# CUB and sushi domain-containing protein 2 (CSMD2), Homo sapiens [Q7Z408]

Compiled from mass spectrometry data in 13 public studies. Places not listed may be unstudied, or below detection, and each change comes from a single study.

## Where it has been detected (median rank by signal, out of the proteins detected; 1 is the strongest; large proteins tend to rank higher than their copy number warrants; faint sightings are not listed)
NCI-H660 cells: #2200 of 9500 (1 study)
iPSC-derived microglia: #1200 of 2100 (1 study)
prefrontal cortex: #3300 of 8500 (1 study)
cortical organoids: #3500 of 6100 (1 study)
iPSC-derived cardiomyocytes: #4100 of 6000 (1 study)
white matter: #4700 of 6900 (1 study)

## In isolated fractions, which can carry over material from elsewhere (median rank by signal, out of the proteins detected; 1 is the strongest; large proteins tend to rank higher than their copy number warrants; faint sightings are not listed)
HFFF-TERT fibroblasts, cell surface: #290 of 1900 (2 studies, 170 to 420)
angular gyrus, sarkosyl-insoluble fraction: #1400 of 7500 (1 study)

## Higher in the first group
osteogenic induction for 14 days vs growth medium (day 0), mock control cells, in human ASC/TERT1 adipose-derived mesenchymal stem cells carrying an empty vector: 6.7x (n=3)
osteogenic induction for 14 days vs growth medium (day 0), control shRNA cells, in human ASC/TERT1 adipose-derived mesenchymal stem cells carrying a control shRNA vector: 5.9x (n=3)
cortical organoids (IDMA medium) vs undifferentiated iPSCs, in 10-week cortical organoids differentiated from human induced pluripotent stem cells vs human induced pluripotent stem cells (UCLiOO017-A-1 line): quantified only in IDMA organoid (n=3)
500 nM decitabine vs untreated, in human SKOV3-IP1 ovarian cancer cells: quantified only in decitabine (n=3)

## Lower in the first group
iPSC 201B7 vs parental dermal fibroblasts, in human induced pluripotent stem cells 201B7 vs human dermal fibroblasts HDF1388 in culture: quantified only in Fibroblasts (n=3)
day 17 of differentiation vs day 0, in human induced pluripotent stem cells differentiated into keratinocytes in culture: 2x (n=5)